== Glycine max LOC547631 Cysteine synthase ==

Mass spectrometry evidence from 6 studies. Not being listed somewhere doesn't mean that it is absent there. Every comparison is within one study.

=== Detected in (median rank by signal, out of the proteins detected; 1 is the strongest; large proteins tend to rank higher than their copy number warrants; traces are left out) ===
- alternative protein food [#300 of 4300 (1 study)]
- seed [#330 of 3500 (1 study)]
- radicle [#360 of 3100 (1 study)]
- tofu [#320 of 1300 (1 study)]
- miso (microbial community with Glycine max) [#440 of 1200 (1 study)]
- leaf [#1100 of 7200 (1 study)]
- root [#1000 of 5500 (1 study)]
- tempeh (microbial community with Glycine max) [#560 of 1100 (1 study)]